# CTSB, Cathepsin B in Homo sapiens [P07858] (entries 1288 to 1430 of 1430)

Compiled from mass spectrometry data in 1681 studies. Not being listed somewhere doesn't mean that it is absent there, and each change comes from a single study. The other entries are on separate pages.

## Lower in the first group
TSPAN2 overexpression vs CD63 overexpression [extracellular vesicles from human HEK-293T cells]: 2.2x (n=3)
LYSET knockout vs wild type [lysosomes purified from human HEK293T cells]: 9x (n=3)
10 µM tebufenpyrad (24 h) vs DMSO solvent control [culture medium of differentiated human HepaRG cells]: 2x (n=3)
HNF4A DNA-binding domain deletion vs wild type, at day 9 [hepatic progenitor cells (day 9 of differentiation) derived from human embryonic stem cells]: 2.5x (n=4)
HNF4A DNA-binding domain deletion vs wild type, at day 16 [immature hepatocytes (day 16 of differentiation) derived from human embryonic stem cells]: 6.8x (n=4)
PRMT6 knockout vs none, both in JMJD5 knockout cells [human HepG2 cells]: 1.5x (n=3)
MVA infection (12 h) vs mock-infected [human HFFF-TERT telomerase-immortalised foreskin fibroblasts]: 1.8x (n=2)
MVA infection (18 h) vs mock-infected [human HFFF-TERT telomerase-immortalised foreskin fibroblasts]: 1.8x (n=2)
MVA infection with cytosine arabinoside (18 h) vs mock-infected [human HFFF-TERT telomerase-immortalised foreskin fibroblasts]: 1.8x (n=2)
Torin2 (24 h) vs DMSO [human HMC3 microglial cells]: 1.6x (n=3)
iPSC 201B7 vs parental dermal fibroblasts [human induced pluripotent stem cells 201B7 vs human dermal fibroblasts HDF1388 in culture]: 28x (n=3)
passage 0 vs day 17 of differentiation [human induced pluripotent stem cells differentiated into keratinocytes in culture]: 4.9x (n=5)
HSV-1 (MOI 0.1, 5 days) vs mock infection [human iPSC-derived (KOLF2.1J) neurons differentiated for 21 days]: 2.4x (n=3)
HSV-1 (MOI 1, 5 days) vs mock infection [human iPSC-derived (KOLF2.1J) neurons differentiated for 21 days]: 2.2x (n=3)
HSV-1 (MOI 5, 5 days) vs mock infection [human iPSC-derived (KOLF2.1J) neurons differentiated for 21 days]: 2.6x (n=3)
chronic BRAF-inhibitor resistant vs parental, both DMSO-treated [human K029A melanoma cells]: 14x (n=3)
ATP6V1E1 knockdown vs non-targeting control [lysosomes isolated by Lyso-IP from human K562 CRISPRi cells (total lysosomal extract)]: 6x (n=3)
imatinib-resistant ImR vs parental K562, both drug-free [human K562 chronic myeloid leukemia cells and their imatinib-resistant derivative ImR]: 1.5x (n=4)
hepatocellular carcinoma tumor vs adjacent non-tumor tissue [liver tissue from patients with hepatocellular carcinoma]: 1.8x (n=124)
stimulation (anti-CD3/CD28, IL-12, IL-18, 18 h) vs IL-2 only [IL-2 expanded human MAIT cells isolated from blood and cultured]: 2x (n=4)
ruxolitinib vs untreated, both in hypoxia (1% O2) [mitochondria isolated from human MCF-7 cells]: 1.6x
long-term estrogen-deprived (LTED) vs parental, both serum-starved and unstimulated [human MCF7 breast cancer cells]: 4x (n=3)
tamoxifen-resistant (TAMR) vs parental, both serum-starved and unstimulated [human MCF7 breast cancer cells]: 1.9x (n=3)
long-term estrogen-deprived (LTED) cells in their own estrogen-free medium vs parental cells in normal medium [human MCF7 breast cancer cells]: 2.3x (n=3)
tamoxifen-resistant (TAMR) cells with 4-hydroxytamoxifen vs parental cells in normal medium [human MCF7 breast cancer cells]: 1.9x (n=3)
long-term estrogen deprivation vs parental regular medium [human MCF7 breast cancer cells]: 3.3x (n=3)
cisplatin-resistant vs cisplatin-sensitive [human MDA-MB-231 triple-negative breast cancer cells]: 1.6x (n=3)
MDA-MB-231 triple-negative breast cancer cells vs non-tumorigenic MCF-10A cells [human MDA-MB-231 breast cancer cells vs human MCF-10A breast epithelial cells]: 3.5x (n=9)
M1 polarization (LPS + IFN-gamma) vs M2 polarization (IL-4 + IL-13) [in vitro polarized macrophages derived from blood monocytes of healthy donors]: 2x (n=3)
IGF1 supplementation vs none, day 3 of differentiation [primary human myotubes differentiated in culture from skeletal muscle myoblasts in serum-free medium]: 2.7x (n=4)
IGF1 supplementation vs none, day 5 of differentiation [primary human myotubes differentiated in culture from skeletal muscle myoblasts in serum-free medium]: 1.8x (n=4)
day 10 vs day 1 of differentiation, without IGF1 [primary human myotubes differentiated in culture from skeletal muscle myoblasts in serum-free medium]: 2x (n=4)
SKAP2 knockout vs wild type [human NB4 promyelocytic leukemia cells differentiated with ATRA for 7 days]: 6.5x (n=3)
day 59 duct-like organoids vs day 13 pancreatic progenitors [pancreatic cells differentiated in vitro from human embryonic stem cell line HUES8]: 3x (n=3)
SHP099 vs DMSO [conditioned medium of human pancreatic stellate cells]: 1.7x (n=3)
long-term zinc treatment vs untreated [human PC-3 prostate cancer cells]: 2.2x (n=3)
enlarged cells vs contact-inhibited cells, both in palbociclib for 6 days [human RPE1 cells arrested in G1 with palbociclib]: 1.8x (n=3)
10 µM TBBPS vs DMSO (4 days) [in vitro differentiated human SGBS adipocytes]: 1.7x (n=4)
rosiglitazone vs DMSO (8 days) [in vitro differentiated human SGBS adipocytes]: 1.8x (n=3)
10 µM TCBPS vs DMSO (8 days) [in vitro differentiated human SGBS adipocytes]: 1.7x (n=4)
West Nile virus infection vs mock [human SK-N-SH neuroblastoma cells]: 1.7x (n=3)
leiomyosarcoma vs undifferentiated pleomorphic sarcoma [formalin-fixed paraffin-embedded soft tissue sarcoma tumours from patients]: 3x (n=10)
synovial sarcoma vs undifferentiated pleomorphic sarcoma [formalin-fixed paraffin-embedded soft tissue sarcoma tumours from patients]: 3.8x (n=8)
periprosthetic joint infection vs non-infectious arthroplasty failure [sonicate fluid from arthroplasty components removed at revision surgery from people]: 2.9x (n=24)
Semliki Forest virus infection vs mock [human THP-1 cells]: 2x (n=4)
TNF plus cycloheximide (24 h) vs before treatment [culture supernatant of human THP-1 cells]: 4.3x (n=4)
MVA infection (4 h) vs mock-infected (4 h) [PMA-differentiated human THP-1 macrophages]: 1.5x (n=2)
MVA infection (12 h) vs mock-infected (12 h) [PMA-differentiated human THP-1 macrophages]: 2.3x (n=2)
MVA infection with cytosine arabinoside (12 h) vs mock-infected (12 h) [PMA-differentiated human THP-1 macrophages]: 2.3x (n=2)
32 °C vs 37 °C in non-silencing control cells [human U-2 OS osteosarcoma cells]: 1.8x (n=4)
32 °C vs 37 °C in CPSF6 knockdown cells [human U-2 OS osteosarcoma cells]: 1.7x (n=4)
TNF plus Smac mimetic plus IDN-6556 (7 h) vs untreated [culture supernatant of human U937 cells]: 6.1x (n=4)
IDN-6556 added to TNF plus Smac mimetic (7 h) [culture supernatant of human U937 cells]: 4.3x (n=4)
CKD stage 5 vs healthy controls [urine of adult people]: 3.1x (n=6)
etoposide-resistant WERI-ETOR vs parental WERI-RB1 [human WERI-RB1 retinoblastoma cells]: 1.5x (n=5)
RAD23B siRNA vs non-targeting control siRNA, in etoposide-induced senescent cells [human WI-38 fibroblasts made senescent by etoposide treatment]: 1.3x (n=4)

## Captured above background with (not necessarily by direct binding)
AHA-labeled newly synthesized protein enrichment vs methionine-only negative control, both untreated [newly synthesized proteins enriched by click chemistry from culture medium of human A375 melanoma cells]: quantified only in AHA control (n=4)
HA-calnexin pull-down vs HA tag alone, mock-infected [anti-HA pull-downs from human A549 cells constitutively expressing HA-tagged proteins]: 1200x (n=4)
FLAG-PLIN5 pull-down vs FLAG-β-Gal pull-down [anti-FLAG pull-downs from human AC16 cardiomyocytes]: quantified only in PLIN5 wt IP (n=3)
FLAG-PLIN5(Δ461-463) pull-down vs FLAG-β-Gal pull-down [anti-FLAG pull-downs from human AC16 cardiomyocytes]: quantified only in PLIN5 Δ461-463 IP (n=3)
TMEM192-HA Lyso-IP of wild type cells vs cells without HA tag [anti-HA Lyso-IP from human ARPE19 cells]: 3.5x (n=4)
3xFLAG-AMBRA1 pull-down vs 3xFLAG alone [anti-FLAG pull-downs from human CHLA-06 atypical teratoid rhabdoid tumor cells]: 3.9x (n=5)
GFP-ERCC1 R156W pull-down vs GFP alone, untreated [anti-GFP pull-downs from human ERCC1-deficient cells expressing GFP constructs]: quantified only in R156W (n=4)
COA7-Flag pull-down vs wild-type control, Triton X-100 [anti-FLAG pull-downs from human cultured cells]: 2.6x (n=3)
x-alk-TA probe with UV vs without UV [neutravidin pull-downs of clicked probe-labeled proteins from human epithelial cancer cells]: 3.1x (n=4)
BirA*-GR pull-down vs BirA* alone, both with dexamethasone [BioID streptavidin pull-downs of BirA*-GR from human Flp-In T-REx 293 cells vs streptavidin pull-downs of BirA* control from human Flp-In T-REx 293 cells]: quantified only in GR Dex (n=2)
RNA1.2 sense probe vs antisense probe [lncRNA RAP-MS pull-downs from human foreskin fibroblasts lytically infected with HCMV Toledo]: quantified only in RNA1.2 sense (n=2)
HA lysosome IP vs FLAG control IP, both DMSO-treated [lysosome immunoprecipitates (LysoIP, HA-tagged) from patient-derived glioblastoma stem-like cells vs FLAG-tag control immunoprecipitates from patient-derived glioblastoma stem-like cells]: quantified only in HA DMSO (n=4)
HA lysosome IP vs FLAG control IP, both mepazine-treated [lysosome immunoprecipitates (LysoIP, HA-tagged) from patient-derived glioblastoma stem-like cells vs FLAG-tag control immunoprecipitates from patient-derived glioblastoma stem-like cells]: quantified only in HA mepazine (n=4)
anti-p62 immunoprecipitation vs IgG control, tetrasomy 5 cells with bafilomycin A1 [immunoprecipitates from human HCT116 colon carcinoma cells]: quantified only in 5/4 p62 BafA1 (n=4)
FLAG-POLR3B wild type pull-down vs empty FLAG vector, both with riluzole [anti-FLAG pull-downs from human HEK293 cells transfected with FLAG-tagged constructs]: quantified only in WT riluzole (n=3)
FLAG-POLR3B R103H pull-down vs empty FLAG vector, both with riluzole [anti-FLAG pull-downs from human HEK293 cells transfected with FLAG-tagged constructs]: quantified only in R103H riluzole (n=3)
SLC6A8 wild-type pull-down vs GFP alone [Strep-Tactin pull-downs from human HEK293 Jump-In cells expressing Strep-HA tagged bait]: 15x (n=2)
TurboID-NUDT5 vs TurboID-GFP [streptavidin pull-downs from human HEK293 Flp-In cells expressing doxycycline-induced TurboID-NUDT5, grown with adenosine and biotin vs streptavidin pull-downs from human HEK293 Flp-In cells expressing doxycycline-induced TurboID-GFP, grown with adenosine and biotin]: 2.3x (n=3)
Halo-SAP25 1-200 pull-down vs Halo alone [Halo-tag affinity purifications from transiently transfected human 293T cells]: quantified only in SAP25 1-200 (n=2)
FLAG-SCRIB pull-down vs control pull-down [anti-FLAG pull-downs from human HEK293T cells]: 5.7x (n=9)
GFP-TRIB2 pull-down vs GFP alone [anti-GFP pull-downs from human HEK293T cells transiently expressing GFP-fusion proteins]: quantified only in TRIB2 (n=3)
ER-tag anti-HA IP vs control-tag IP [human HEK293T cells expressing EMC3-mScarlet epitope-tag constructs]: quantified only in ER IP (n=3)
NUDT5-3xFlag pull-down vs untagged control pull-down [anti-FLAG pull-downs from human HEK293T cells]: 2.9x (n=3, technical repeats)
NUDT5 Y74F-3xFlag pull-down vs untagged control pull-down [anti-FLAG pull-downs from human HEK293T cells]: 2.4x (n=3, technical repeats)
N3pSof probe (100 µM) vs DMSO [probe-labelled protein enrichments from human HEK293T cells]: 12x (n=4)
N3pSof probe (200 µM) vs DMSO [probe-labelled protein enrichments from human HEK293T cells]: 26x (n=4)
proN6pA probe (100 µM) vs DMSO [probe-labelled protein enrichments from human HEK293T cells]: 23x (n=4)
PRICKLE2 miniTurboID vs miniTurboID alone [streptavidin pull-downs of biotinylated proteins from human HEK293 T-REx cells expressing miniTurboID-V5]: 4.1x (n=5)
POU5F1B-HA pull-down vs GFP control [anti-HA pull-downs from human HT29 colorectal cancer cells with doxycycline-induced transgene]: quantified only in HT29 POU5F1B (n=3)
galectin-9 IP vs isotype IgG IP [anti-galectin-9 immunoprecipitates from human monocyte-derived dendritic cells vs anti-IgG isotype control immunoprecipitates from human monocyte-derived dendritic cells]: 2.7x (n=3)
STAT1-TurboID vs TurboID-GFP, no IFN-α2 [streptavidin pull-downs of biotinylated proteins from human MRC-5/hTERT lung fibroblasts expressing TurboID fusions]: 2.8x (n=3)
STAT1-TurboID vs TurboID-GFP, both with IFN-α2 for 20 min [streptavidin pull-downs of biotinylated proteins from human MRC-5/hTERT lung fibroblasts expressing TurboID fusions]: 3x (n=3)
STAT1-TurboID vs TurboID-GFP, both with IFN-α2 for 120 min [streptavidin pull-downs of biotinylated proteins from human MRC-5/hTERT lung fibroblasts expressing TurboID fusions]: 2.3x (n=3)
Ac4GalNAz-labelled pull-down vs vehicle (DMSO) pull-down [streptavidin pull-downs of newly synthesized extracellular matrix proteins from human NCI-H358 lung carcinoma cell tumoroids]: 2.6x (n=4)
3D spheres enriched for cancer stem cells vs adherent 2D culture [primary high-grade serous ovarian cancer cells derived from patient ascites and cultured ex vivo]: 4.7x (n=10)
HA-FLAG-CCNF pull-down vs HA-FLAG-TBC1D7 pull-down [anti-HA pull-downs from human SH-SY5Y cells stably expressing HA-FLAG-tagged proteins]: 48x (n=3)
PP-2 probe (5 µM) vs null probe (20 µM) [biotin-azide Neutravidin pull-downs of photo-crosslinked probe-labelled proteins from human SJSA-1 cells]: 2.6x (n=4)
Flag-Tet2CD pull-down vs empty vector pull-down [anti-FLAG pull-downs from human SW480 colon cancer cells]: 5.2x (n=3, technical repeats)
GFP-VPS4a pull-down vs GFP control pull-down [anti-GFP pull-downs from human U2OS cells]: quantified only in VPS4a bait (n=3)

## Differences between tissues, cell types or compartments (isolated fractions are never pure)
embryonal carcinoma cells vs foreskin fibroblasts [Homo sapiens]: 2.6x lower (n=3)
late vs early endosomes, infected without amphotericin B [Homo sapiens A549 cells]: 4.9x higher (n=3)
primary adipocytes vs stromal vascular fraction [Homo sapiens]: 2.1x lower (n=7)
blood outgrowth endothelial cells vs umbilical vein endothelial cells, both untreated [Homo sapiens]: 2.7x higher (n=3)
density fraction 7 (mitochondria-enriched EVs) vs fraction 4 (endo-lysosomal-enriched EVs) [extracellular vesicles isolated by density gradient from postmortem brain tissue of individuals with Alzheimer's disease]: 1.8x lower (n=8)
density fraction 8 vs fraction 1 [extracellular vesicles isolated by density gradient from postmortem brain tissue of individuals with Alzheimer's disease]: 1.9x lower (n=5)
immune-enriched vs tumor-enriched cellular neighborhood [archival FFPE triple-negative breast cancer tissue, laser-microdissected cellular neighborhoods]: 5.8x higher (n=4)
P1 subpopulation vs unfractionated bulk sEVs [Homo sapiens cardiac progenitor cells extracellular vesicles]: 2.5x lower (n=4)
nucleus vs cytosol, resting cells [Homo sapiens CD4+ T cells]: 3.8x lower (n=3)
membrane/organelle fraction vs cytosol, resting cells [Homo sapiens CD4+ T cells]: 2.2x lower (n=3)
artery vs adjacent parenchyma, non-demented control [Homo sapiens]: 2.6x higher (n=4)
extracellular vesicles vs input CSF [Homo sapiens cerebrospinal fluid]: 2.6x lower (n=2, technical repeats)
cultured fibroblasts vs cultured keratinocytes [Homo sapiens]: 3x higher (n=5)
exomeres vs extracellular vesicle pellet, 2D culture [conditioned medium of human DiFi colorectal cancer cells]: quantified only in Exomere 2D (n=3)
supermeres vs extracellular vesicle pellet, 2D culture [conditioned medium of human DiFi colorectal cancer cells]: quantified only in Supermere 2D (n=3)
exomeres vs extracellular vesicle pellet, 3D culture [conditioned medium of human DiFi colorectal cancer cells]: 4.4x higher (n=3)
supermeres vs extracellular vesicle pellet, 3D culture [conditioned medium of human DiFi colorectal cancer cells]: 5x higher (n=3)
embryonic stem cells vs foreskin fibroblasts [Homo sapiens]: 13x lower (n=3)
fibroblasts vs embryonic stem cells [Homo sapiens]: 11x higher (n=3)
fibroblasts vs iPSCs [Homo sapiens]: 14x higher (n=3)
foreskin fibroblasts vs H9 embryonic stem cells [Homo sapiens]: 6.3x higher (n=3)
foreskin fibroblasts vs HS980 embryonic stem cells [Homo sapiens]: 3.3x higher (n=3)
nuclear vs cytoplasmic fraction, mock-infected [Homo sapiens foreskin fibroblasts]: 7.7x lower (n=3)
plasma membrane vs crude membrane in HBMEC/ciB cells [Homo sapiens HBMEC/ciB cells]: 1.7x lower (n=3)
plasma membrane vs crude membrane in hCMEC/D3 cells [Homo sapiens hCMEC/D3 cells]: 1.8x lower (n=3)
immortalized HCMEC/D3 cells vs primary HBMVEC [Homo sapiens]: 2.7x lower (n=3)
nuclear fraction vs cytoplasmic fraction [Homo sapiens HEK293F cells]: quantified only in cytoplasm input (n=4)
HepG2 cells vs PH5CH hepatocytes [Homo sapiens]: 7.4x higher (n=3)
HLE cells vs PH5CH hepatocytes [Homo sapiens]: 2.9x higher (n=3)
HT-29 cells vs iPSCs [Homo sapiens]: 2.5x higher (n=3)
Huh-7 Lunet hepatoma cells vs HEK293 cells [Homo sapiens]: quantified only in Huh-7 Lunet (n=4)
HUVECs vs iPSCs [Homo sapiens]: 15x higher (n=3)
neurites vs somata, wild-type ZNF804A [Homo sapiens iPSC-derived cortical neurons]: 2.1x lower (n=5)
KURAMOCHI vs OVSAHO cells [Homo sapiens]: 2.7x lower (n=6)
KURAMOCHI vs NIHOVCAR3 cells [Homo sapiens]: 2.4x lower (n=6)
KURAMOCHI vs CAOV3 cells [Homo sapiens]: 1.6x lower (n=6)
liver sinusoidal endothelial cells vs hepatocytes [Homo sapiens]: 3.4x lower (n=3)
MCF-7 vs HEK293 cells [Homo sapiens]: 4.2x higher (n=3)
monocytes vs CD8+ T cells [Homo sapiens]: 12x higher (n=4)
extracellular vesicle fraction vs soluble factor fraction [serum-free conditioned medium of human MRC5 lung fibroblasts]: 14x lower (n=5)
nucleus vs whole cell input [human neural stem cells]: 2.1x lower (n=4)
nucleus vs cytosol [human neural stem cells]: 2.9x lower (n=4)
hSYN1::dTomato+ neurons vs SOX2::EGFP+ progenitors at day 120 [Homo sapiens]: 1.4x higher (n=3)
RKO cells vs iPSCs [Homo sapiens]: 2.9x higher (n=3)
SCC-25 cells vs HSC-6 cells [Homo sapiens]: 2x higher (n=3)
small membrane-bound remnants vs cell lysate [human SW480 colorectal cancer cells]: quantified only in SW480 lysate (n=3)
fibroblast-like synoviocytes vs mesenchymal stromal cells [Homo sapiens]: 2.2x higher (n=5)
extracellular vesicles vs whole cell lysate [Homo sapiens trophectoderm stem cells]: 2.7x lower (n=6)